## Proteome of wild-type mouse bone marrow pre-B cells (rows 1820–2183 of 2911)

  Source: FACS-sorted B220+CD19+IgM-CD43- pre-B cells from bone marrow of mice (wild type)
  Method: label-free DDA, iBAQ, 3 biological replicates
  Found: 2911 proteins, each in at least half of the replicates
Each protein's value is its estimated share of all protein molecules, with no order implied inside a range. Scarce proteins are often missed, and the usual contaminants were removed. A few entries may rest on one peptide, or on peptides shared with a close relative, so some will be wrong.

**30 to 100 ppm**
  Arih1
  Atad1
  Atrx
  Babam1
  Baz1b
  Cd93
  Clec2d
  Commd3
  Crnkl1
  Dbr1
  Ebna1bp2
  Fadd
  Far1
  Ganc
  Gcn1
  Gnai3
  Grap
  Guk1
  Hdlbp
  Irf3
  Isoc2a
  Klc1
  Kpna1
  Lsm14a
  Mecr
  Mvp
  Ndrg3
  Ndufb11
  Nipsnap1
  Nln
  Nr2c2ap
  Pbk
  Ppp6r3
  Qrich1
  Ripor2
  Runx1
  Septin9
  Slc25a11
  Srp54
  Sting1
  Stk10
  Stk38
  Taf9
  Tbc1d15
  Timm50
  Tsc22d4
  Tuba1c
  Twf1
  Vac14
  Vcpip1
  Wdr70
  Ykt6

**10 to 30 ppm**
  Aak1
  Aatf
  Abcb7
  Abraxas2
  Acap1
  Acot9
  Actr1b
  Actr5
  Acy1
  Afap1l1
  Akt1
  Alkbh5
  Anxa3
  Ap1g1
  Ap2a2
  Ap3m1
  Apool
  Aqr
  Arb2a
  Arhgef6
  Arid1b
  Arid2
  Arl5c
  Arl6ip4
  Armc1
  Asl
  Ass1
  Atp2a2
  Atp6v1c1
  Atp6v1e1
  Atxn7l3b
  Babam2
  Bag1
  Bag5
  Bckdha
  Bcl2l13
  Becn1
  Bloc1s2
  Bop1
  Bpnt1
  Brd7
  Brms1l
  Bysl
  Bzw2
  Cactin
  Cbl
  Ccm2
  Ccnt1
  Cd19
  Cdc23
  Cdk5rap3
  Cdk6
  Cep97
  Chaf1b
  Chmp1a
  Chmp2b
  Cnot2
  Cnot7
  Commd6
  Commd9
  Comt
  Copg2
  Cpsf1
  Cpt1a
  Cryl1
  Cryzl1
  Csnk2a2
  Cstf2t
  Ctr9
  Ctsh
  Cul4b
  Cux1
  Dcaf8
  Dctn5
  Ddx18
  Ddx3y
  Ddx41
  Dis3
  Dock11
  Drg1
  Ecpas
  Eea1
  Eef2k
  Ehbp1l1
  Ehd3
  Eif5b
  Elac2
  Emg1
  Enoph1
  Ercc6l
  Evi2b
  Exosc2
  Exosc3
  Ezh2
  Faf2
  FAM120A
  Flii
  Foxk1
  Foxo1
  Ftsj3
  Fundc2
  Gak
  Gapvd1
  Gatad2a
  Gga2
  Gins4
  Glcci1
  Gmds
  Gna13
  Gnpda2
  Gpcpd1
  Gphn
  Grap2
  Grcc10
  Gripap1
  Grk6/Grk5
  Gsk3a
  Gss
  Gusb
  H2ac20/Hist2h2aa1
  Hagh
  Hdac10
  Hdhd2
  Hells
  Hk1
  Hsd17b11
  Hspa4l
  Htra2
  Hyi
  Iars2
  Ifi203
  Ifi214
  Ighg1
  Ikbkg
  Inpp5k
  Ints14
  Ints3
  Irf8
  Iscu
  Jpt1
  Kat7
  Kat8
  Kdm3b
  Lamp2
  Larp7
  Limd1
  Mafk
  Map2k2
  Map4k2
  Mapk3
  Mapk9
  Mapkapk2
  Mbd3
  Mbnl3
  Mcmbp
  Mef2c
  Mepce
  Mphosph6
  Mrpl21
  Mrpl39
  Mrpl40
  Mrpl41
  Mrpl49
  Mrps35
  Mtarc2
  Mtss1
  Myadm
  Myh14
  Myo18a
  Myo1e
  Ncf1
  Ncf2
  Ndrg1
  Ndufab1
  Ndufs2
  Nfs1
  Nfu1
  Nhlrc2
  Npepl1
  Nsd2
  Nup160
  Nvl
  Oard1
  Odf2
  Oga
  Ogfr
  Opa1
  Osbpl9
  Paip1
  Papss1
  Paxbp1
  Pcca
  Pccb
  Pcif1
  Pdcl
  Pdlim2
  Pdlim5
  Pds5b
  Pef1
  Pepd
  Pes1
  Pfkp
  Pgm1
  Phax
  Phf10
  Phf14
  Pih1d1
  Pip4k2a
  Pip4k2b
  Pmf1
  Pold1
  Pold3
  Polr2f
  Ppig
  Ppm1f
  Ppp2r5c
  Ppt1
  Prcp
  Prim1
  Prkab1
  Prpf3
  Psmd10
  Pwp1
  Pym1
  Q922M7 (Ashwin)
  Rab3gap1
  Rab43
  Rab4b
  Rab9a
  Rad50
  Rala/Ralb
  Ralgps2
  Ranbp9
  Rasa3
  Rbbp5
  Rbm15
  Rbm26
  Rbm4
  Rexo2
  Rhot2
  Rnpep
  Rock1
  Rp2
  Rps6ka5
  Rrm2b
  Rrp9
  Rtf2
  Sar1a
  Sec31b
  Sfr1
  Sh3glb2
  Siglec10
  Slc25a12
  Sltm
  Slu7
  Smc6
  Snx4
  Sord
  Sp2
  Spag9
  Spc25
  Spin1/Spin2c
  Sqstm1
  Srp14
  Srpk2
  Stag1
  Stk17b
  Stn1
  Stub1
  Stx12
  Stx4
  Stx6
  Stx8
  Suz12
  Sypl1
  Tapt1
  Tbcc
  Tcof1
  Tfip11
  Tgfb1
  Thtpa
  Timm17b
  Timm23
  Tmed8
  Trmt61a
  Tsr1
  Ttc5
  Txlna
  Txnrd2
  Uap1l1
  Ubap2
  Ube2g2
  Ube2o
  Ubl7
  Usf1
  Usp9x
  Utp3
  Vamp3
  Vapb
  Vps28
  Vps37b
  Wbp4
  Wdr48
  Wipi2
  Xab2
  Xpo7
  Xrcc1
  Yju2
  Ythdf3
  Zc3hav1
  Znf330
  Znf622